## YHM1 (Mitochondrial thiamine pyrophosphate carrier 1) in Candida albicans [A0A1D8PPR4]

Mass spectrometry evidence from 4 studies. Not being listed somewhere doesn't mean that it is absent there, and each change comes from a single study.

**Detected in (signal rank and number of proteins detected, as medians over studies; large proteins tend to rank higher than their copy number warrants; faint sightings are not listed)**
* cultured cells	rank 670 of 3800 (2 studies, 440 to 900)
* bone marrow-derived macrophages (Mus musculus with Candida albicans)	rank 1600 of 9300 (1 study)

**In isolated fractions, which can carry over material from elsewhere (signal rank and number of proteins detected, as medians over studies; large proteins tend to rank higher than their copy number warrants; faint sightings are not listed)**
* cultured cells, mitochondria	rank 140 of 2000 (1 study)